**CYRIB CYFIP-related Rac1 interactor B in Homo sapiens [Q9NUQ9] (entries 1 to 271 of 1086)**

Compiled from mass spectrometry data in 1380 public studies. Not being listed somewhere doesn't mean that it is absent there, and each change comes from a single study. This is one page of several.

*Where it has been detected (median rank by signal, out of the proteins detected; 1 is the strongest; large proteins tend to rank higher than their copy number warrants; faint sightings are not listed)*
SKM-1 cells  rank 140 of 6000 (1 study)
JJN-3 cells  rank 200 of 8400 (1 study)
brain organoids (Homo sapiens with Oropouche virus)  rank 180 of 5200 (1 study)
monocyte-derived mature dendritic cells (Homo sapiens with Human alphaherpesvirus 1)  rank 160 of 3900 (1 study)
mature monocyte-derived dendritic cells  rank 160 of 3800 (1 study)
mature monocyte-derived dendritic cells (Homo sapiens with human herpesvirus 1)  rank 160 of 3800 (1 study)
RD cells (Homo sapiens with Enterovirus A71)  rank 140 of 2600 (1 study)
monocyte-derived mature dendritic cells  rank 190 of 3900 (1 study)
white blood cells  rank 160 of 2100 (2 studies, 110 to 200)
mature monocyte-derived dendritic cells (Homo sapiens with human herpesvirus 2)  rank 210 of 3800 (1 study)
macrophages  rank 210 of 3600 (2 studies, 180 to 250)
iPSC-derived microglia  rank 250 of 4800 (4 studies, 110 to 380)
sensorimotor cortex  rank 210 of 3200 (1 study)
neutrophils  rank 200 of 2900 (5 studies, 130 to 560)
monocyte-derived mature dendritic cells (Homo sapiens with Human alphaherpesvirus 2)  rank 240 of 3900 (1 study)
naive T cells  rank 280 of 5400 (1 study)
middle temporal gyrus  rank 220 of 3200 (1 study)
monocytes (Homo sapiens with Zika virus)  rank 230 of 2800 (1 study)
LP-1 cells  rank 390 of 8100 (1 study)
MV4-11 cells  rank 370 of 6300 (6 studies, 280 to 780)
MOLM-13 cells  rank 340 of 4800 (4 studies, 240 to 540)
memory T cells  rank 360 of 5500 (1 study)
EOL-1 cells  rank 370 of 5900 (1 study)
HCC1937 cells  rank 320 of 4100 (1 study)
leukemic stem/progenitor cells  rank 440 of 7800 (1 study)
blood neutrophils  rank 300 of 3500 (10 studies, middle half 170 to 630)
microglia  rank 430 of 7200 (1 study)
SIG-M5 cells  rank 390 of 5800 (1 study)
OPM-2 cells  rank 470 of 8100 (1 study)
MEG-01 cells  rank 450 of 7300 (2 studies, 400 to 510)
KG-1 cells  rank 410 of 6000 (1 study)
NCI-H660 cells  rank 530 of 9500 (1 study)
iPSC-derived macrophages  rank 370 of 4500 (4 studies, 180 to 1000)
H441 cells  rank 480 of 7700 (2 studies, 380 to 590)
premotor cortex  rank 340 of 3700 (1 study)
ME-1 cells  rank 420 of 5800 (1 study)
thymus  rank 320 of 3100 (1 study)
bone marrow  rank 360 of 3800 (2 studies, 330 to 380)
KM12SM cells  rank 470 of 6700 (1 study)
ABC-1 cells  rank 330 of 3300 (1 study)
SEM cells  rank 520 of 8100 (1 study)
CD8+ T cell clones  rank 310 of 2800 (1 study)
peripheral blood mononuclear cells  rank 460 of 5900 (5 studies, 270 to 1400)
patient-derived tumoroids  rank 490 of 6600 (1 study)
monocytes  rank 320 of 2900 (4 studies, 270 to 400)
A1847 cells  rank 400 of 4400 (1 study)
SeAx cells  rank 360 of 3500 (1 study)
mobilized peripheral blood CD34+ cells  rank 560 of 8300 (1 study)
KURAMOCHI cells  rank 440 of 5100 (1 study)
THP-1 cells (Homo sapiens with Semliki Forest virus)  rank 440 of 4900 (1 study)
KBM-7 cells  rank 550 of 7500 (1 study)
inner annulus fibrosus  rank 200 of 970 (1 study)
MM6 cells  rank 490 of 5900 (1 study)
HCCLM3 cells  rank 500 of 5800 (1 study)
THP-1 macrophages  rank 410 of 4000 (10 studies, middle half 340 to 620)
RS4;11 cells  rank 500 of 5800 (1 study)
umbilical cord blood  rank 310 of 2200 (1 study)
OCI-AML5 cells  rank 510 of 5900 (1 study)
OCI-AML3 cells  rank 440 of 4300 (3 studies, 400 to 890)
RC-K8 cells  rank 590 of 7800 (1 study)
OCI-Ly1 cells  rank 600 of 7900 (1 study)
brainstem  rank 420 of 4000 (1 study)
CD4+ T cells  rank 480 of 5200 (4 studies, 280 to 860)
outer annulus fibrosus  rank 260 of 1500 (1 study)
A673 cells  rank 520 of 5900 (2 studies, 430 to 600)
AML cells  rank 520 of 6000 (3 studies, 450 to 910)
AML blasts  rank 510 of 5800 (2 studies, 250 to 770)
Mono-Mac-6 cells  rank 520 of 6000 (1 study)
cultured breast cell line  rank 570 of 6900 (1 study)
PL-21 cells  rank 520 of 5700 (1 study)
HCC827 cells  rank 460 of 4500 (2 studies, 400 to 520)
TT cells  rank 610 of 8100 (1 study)
monocyte-derived macrophages  rank 420 of 3900 (10 studies, middle half 390 to 560)
intermediate monocytes  rank 440 of 4100 (1 study)
temporal cortex  rank 470 of 4800 (2 studies, 330 to 620)
THP-1 cells (Homo sapiens with Mycobacterium marinum)  rank 380 of 3100 (1 study)
CD8+ CAR-T cells  rank 560 of 6400 (1 study)
diffuse intrinsic pontine glioma cells  rank 370 of 2600 (1 study)
T cells  rank 440 of 3700 (7 studies, 300 to 1000)
NCI-H1568 cells  rank 610 of 7200 (1 study)
monocyte-derived dendritic cells  rank 340 of 2100 (1 study)
substantia nigra  rank 420 of 3200 (4 studies, 300 to 600)
leukocytes  rank 220 of 880 (1 study)
tumor interstitial fluid  rank 360 of 2200 (1 study)
PC-3 cells  rank 580 of 5800 (10 studies, middle half 510 to 780)
CD3+ T cells  rank 420 of 3100 (1 study)
entorhinal cortex  rank 530 of 4800 (1 study)
low-density neutrophils  rank 440 of 3200 (1 study)
lens  rank 230 of 880 (2 studies, 210 to 250)
gingival crevicular fluid (Homo sapiens with microbial community)  rank 380 of 2500 (1 study)
IGROV1 cells  rank 560 of 5200 (1 study)
HT-29 cells  rank 660 of 7100 (6 studies, 460 to 1500)
HK-2 cells  rank 530 of 4600 (2 studies, 490 to 560)
white matter  rank 350 of 2000 (6 studies, 310 to 670)
peripheral blood leukocytes  rank 500 of 4100 (1 study)
H1299 cells  rank 680 of 7300 (3 studies, 570 to 1400)
SiHa cells (Homo sapiens with Human papillomavirus type 16)  rank 500 of 3900 (1 study)
liver metastasis  rank 670 of 7000 (1 study)
OCI-AML2 cells  rank 590 of 5200 (2 studies, 490 to 680)
SK-N-BE(2)-C cells  rank 570 of 4700 (1 study)
LOUCY cells  rank 500 of 3600 (1 study)
conventional CD4+ T cells  rank 450 of 3000 (1 study)
UMRC-2 cells  rank 410 of 2400 (1 study)
HEL cells  rank 630 of 5500 (1 study)
THP-1 cells  rank 560 of 4400 (20 studies, middle half 390 to 950)
cerebral cortex  rank 630 of 5500 (5 studies, 550 to 1000)
dentate gyrus  rank 600 of 4900 (1 study)
iPSC-derived dopaminergic neurons  rank 800 of 8800 (1 study)
MM.1S cells  rank 650 of 5600 (8 studies, middle half 500 to 890)
frontal cortex  rank 540 of 3900 (4 studies, 340 to 830)
KG-1a cells  rank 680 of 6000 (1 study)
B cells  rank 470 of 2900 (3 studies, 120 to 1200)
T-ALL cells  rank 610 of 4800 (2 studies, 480 to 730)
perirhinal cortex  rank 620 of 4900 (1 study)
iPSC-derived endothelial cells  rank 730 of 6700 (1 study)
regulatory T cells  rank 490 of 3100 (1 study)
medulla oblongata  rank 480 of 2900 (1 study)
MOLT-4 cells  rank 670 of 5600 (2 studies, 600 to 740)
WM239A cells  rank 760 of 7200 (1 study)
saliva  rank 230 of 650 (4 studies, 180 to 490)
giant cell tumor of bone cells  rank 760 of 7000 (1 study)
wound fluid  rank 250 of 750 (1 study)
spleen  rank 520 of 3200 (1 study)
SK-N-BE(2) cells  rank 740 of 6600 (2 studies, 350 to 1100)
QBI-293 cells  rank 760 of 7000 (1 study)
SW1463 cells  rank 850 of 8600 (1 study)
tonsil  rank 550 of 3600 (2 studies, 480 to 620)
SUIT-2.028 cells  rank 380 of 1700 (1 study)
chronic lymphocytic leukemia cells  rank 570 of 3800 (3 studies, 370 to 640)
uterine fluid  rank 460 of 2400 (1 study)
UPMM2 cells  rank 510 of 3000 (1 study)
CA1 region of hippocampus  rank 680 of 5300 (1 study)
jejunal enteroids  rank 760 of 6700 (1 study)
Jurkat cells  rank 700 of 5600 (19 studies, middle half 540 to 900)
iPSC-derived astrocytes (Homo sapiens with JC polyomavirus)  rank 810 of 7600 (1 study)
ALL-SIL cells  rank 540 of 3300 (1 study)
induced regulatory T cells  rank 550 of 3500 (1 study)
Kasumi-1 cells  rank 630 of 4500 (3 studies, 250 to 1100)
Calu-3 cells (Homo sapiens with Severe acute respiratory syndrome coronavirus 2)  rank 810 of 7400 (4 studies, 500 to 1300)
HMy2.C1R cells  rank 830 of 7700 (1 study)
circulating osteoprogenitor cells  rank 510 of 2900 (1 study)
blood  rank 450 of 2200 (2 studies, 350 to 540)
EGI-1 cells  rank 730 of 5800 (1 study)
A549-ACE2 cells (Homo sapiens with Severe acute respiratory syndrome-related coronavirus)  rank 720 of 5700 (1 study)
U937 cells  rank 710 of 5400 (6 studies, 530 to 1300)
UPMM3 cells  rank 550 of 3200 (1 study)
glioblastoma tumor  rank 550 of 3100 (1 study)
activated CD4+ T cells  rank 580 of 3400 (1 study)
low-grade serous ovarian cancer cells  rank 580 of 3400 (1 study)
brain  rank 670 of 4500 (4 studies, 520 to 1100)
Merkel cell carcinoma xenograft tumor (Homo sapiens with Mus musculus)  rank 1000 of 11000 (1 study)
ML-2 cells  rank 760 of 5800 (1 study)
prostate cancer cells  rank 920 of 8400 (2 studies, 330 to 1500)
OVCAR-8 cells  rank 660 of 4100 (2 studies, 560 to 750)
lung tumor  rank 700 of 4700 (5 studies, 260 to 940)
RKO cells  rank 770 of 5600 (8 studies, middle half 680 to 830)
AsPC-1 cells  rank 650 of 4000 (3 studies, 620 to 910)
lymphoma cell lines  rank 990 of 9100 (1 study)
breast tumor  rank 630 of 3700 (6 studies, 570 to 820)
MDA-MB-415 cells  rank 660 of 4000 (1 study)
dorsolateral prefrontal cortex  rank 550 of 2800 (1 study)
A431 cells  rank 820 of 6200 (4 studies, 510 to 1500)
cultured cancer cells  rank 950 of 8300 (1 study)
COR-L24 cells  rank 960 of 8500 (1 study)
jejunal mucosa  rank 840 of 6400 (1 study)
trophoblast stem cells  rank 690 of 4400 (1 study)
A549 cells (Homo sapiens with Influenza B virus)  rank 770 of 5300 (1 study)
KARPAS-45 cells  rank 610 of 3400 (1 study)
Burkitt lymphoma tumor  rank 730 of 4900 (1 study)
peripheral blood AML blasts  rank 780 of 5500 (1 study)
CCRF-CEM cells  rank 640 of 3600 (1 study)
drain fluid  rank 410 of 1500 (1 study)
ovarian tumor  rank 920 of 7300 (3 studies, 760 to 1100)
PeTa cells  rank 650 of 3700 (1 study)
vertebra  rank 820 of 5700 (1 study)
iPSC-derived midbrain progenitor cells  rank 880 of 6700 (1 study)
teratoma  rank 630 of 3400 (1 study)
SK-HEP-1 cells  rank 660 of 3600 (1 study)
U251 cells  rank 810 of 5400 (3 studies, 700 to 1100)
Panc 10.05 cells  rank 820 of 5500 (1 study)
Ewing sarcoma xenograft tumors (Homo sapiens with Mus musculus)  rank 830 of 5600 (1 study)
SK-MEL-239 cells  rank 760 of 4700 (1 study)
RPMI-8226 cells  rank 780 of 4900 (3 studies, 590 to 2000)
MEL202 R625G-DEG cells  rank 990 of 7900 (1 study)
MOLT-16 cells  rank 650 of 3400 (1 study)
BEAS-2B cells  rank 800 of 5100 (2 studies, 580 to 1000)
breast  rank 860 of 5900 (3 studies, 700 to 1100)
CD34+ hematopoietic stem/progenitor cells  rank 930 of 7000 (1 study)
MFM223 and MDA-MB-231 cells  rank 930 of 6900 (1 study)
JSQ-3 cells  rank 640 of 3300 (1 study)
PSN1 cells  rank 1100 of 8900 (1 study)
type 2 skeletal muscle fibers  rank 490 of 1900 (1 study)
DU145 cells  rank 900 of 6200 (2 studies, 580 to 1200)
HPB-ALL cells  rank 650 of 3200 (1 study)
naive B cells  rank 490 of 1800 (1 study)
OE19 cells  rank 660 of 3200 (1 study)
hippocampus  rank 740 of 4100 (4 studies, 630 to 880)
PLB-985 cells  rank 890 of 5900 (1 study)
ERα-CALUX cells  rank 790 of 4700 (1 study)
neural stem cells  rank 1100 of 8400 (2 studies, 1000 to 1100)
HSB-2 cells  rank 680 of 3300 (1 study)
JHOC-5 cells  rank 970 of 6900 (2 studies)
OE33 cells  rank 790 of 4600 (2 studies, 570 to 1000)
peripheral blood leukemia cells  rank 880 of 5600 (3 studies, 600 to 900)
sputum  rank 440 of 1400 (4 studies, 290 to 1100)
neurons  rank 900 of 5800 (1 study)
iPSC-derived neuronal cells  rank 1000 of 7600 (1 study)
bladder cancer cell lines  rank 830 of 4900 (1 study)
NB4 cells  rank 840 of 4900 (2 studies, 430 to 1200)
occipital cortex  rank 740 of 3800 (1 study)
iPSC-derived myoblasts  rank 910 of 5700 (1 study)
SET-2 cells  rank 930 of 5900 (1 study)
TEX cells  rank 990 of 6800 (1 study)
placenta barrier model  rank 1000 of 7000 (1 study)
surgical drain fluid  rank 500 of 1700 (1 study)
AC16 cells  rank 970 of 6500 (2 studies, 960 to 990)
CD8+ T cells  rank 590 of 2400 (4 studies, 280 to 700)
U2OS cells  rank 880 of 5200 (18 studies, middle half 660 to 1200)
LM3 cells  rank 890 of 5300 (1 study)
platelets  rank 710 of 3300 (6 studies, 610 to 850)
KM12C cells  rank 1000 of 6800 (1 study)
WaGa cells (Homo sapiens with Merkel cell polyomavirus)  rank 800 of 4200 (1 study)
bronchoalveolar lavage fluid  rank 550 of 2000 (3 studies, 490 to 890)
UPMD2 cells  rank 700 of 3200 (1 study)
lentoid bodies  rank 1200 of 8700 (1 study)
SNU-C5 cells (Homo sapiens with Escherichia coli)  rank 1200 of 9100 (1 study)
pancreatic stellate cells  rank 810 of 4200 (1 study)
HMC3 cells  rank 1100 of 8100 (2 studies, 580 to 1700)
A549 cells (Homo sapiens with Influenza A virus)  rank 1100 of 7100 (4 studies, 720 to 2700)
colon cancer cells  rank 980 of 6100 (1 study)
K562 cells  rank 960 of 5800 (23 studies, middle half 720 to 1300)
HEL92.1.7 cells  rank 970 of 5800 (1 study)
MCF7 and T47D cells  rank 1100 of 7400 (1 study)
NB1 cells  rank 1200 of 8300 (2 studies, 1000 to 1300)
P12-ICHIKAWA cells  rank 740 of 3300 (1 study)
medulloblastoma  rank 1100 of 7700 (2 studies, 1000 to 1200)
MKL-1 cells (Homo sapiens with Merkel cell polyomavirus)  rank 800 of 3900 (1 study)
HCT-15 cells  rank 980 of 5900 (2 studies, 690 to 1300)
ovarian carcinoma  rank 850 of 4400 (1 study)
double-positive cells  rank 970 of 5800 (1 study)
pleura  rank 950 of 5500 (1 study)
germinal vesicle oocytes  rank 990 of 6000 (1 study)
HCT116 cells  rank 950 of 5400 (31 studies, middle half 700 to 1300)
pancreatic neuroendocrine neoplasm  rank 1100 of 7000 (1 study)
SK-MEL-2 cells  rank 1000 of 6600 (1 study)
parietal cortex  rank 790 of 3700 (1 study)
testis  rank 810 of 3900 (2 studies, 530 to 1100)
A375R cells  rank 980 of 5600 (1 study)
epithelium overlying fibroblastic foci  rank 660 of 2500 (1 study)
temporal lobe  rank 800 of 3800 (1 study)
PEER cells  rank 760 of 3400 (1 study)
CHLA-266 cells  rank 690 of 2700 (1 study)
B-ALL cells  rank 560 of 1800 (1 study)
pelvis  rank 980 of 5400 (1 study)
pancreatic cancer cells  rank 1000 of 6300 (3 studies, 950 to 2600)
Panc-1 cells  rank 1000 of 5900 (7 studies, 770 to 1100)
iPSC-derived cortical neurons  rank 980 of 5500 (2 studies, 770 to 1200)
gingival crevicular fluid  rank 400 of 880 (1 study)
SW1990 cells  rank 1100 of 7000 (1 study)
amygdala  rank 560 of 1700 (1 study)
SKOV3-IP1 cells  rank 1100 of 6300 (1 study)
acute myeloid leukemia cells  rank 880 of 4300 (1 study)
A549 cells  rank 1100 of 6300 (28 studies, middle half 820 to 1300)
THP-1 macrophages (Homo sapiens with Vaccinia virus)  rank 1200 of 7200 (1 study)
3D bone model  rank 790 of 3300 (1 study)
osteosarcoma cells  rank 1200 of 7100 (1 study)
jejunal enterocytes  rank 1100 of 6200 (1 study)
OCI cells  rank 730 of 2900 (1 study)
glioma stem cells  rank 1200 of 7000 (3 studies, 620 to 1600)
PC-3 and PC-3M cells  rank 700 of 2600 (1 study)
SaOS-2 cells  rank 1000 of 5400 (2 studies, 510 to 1500)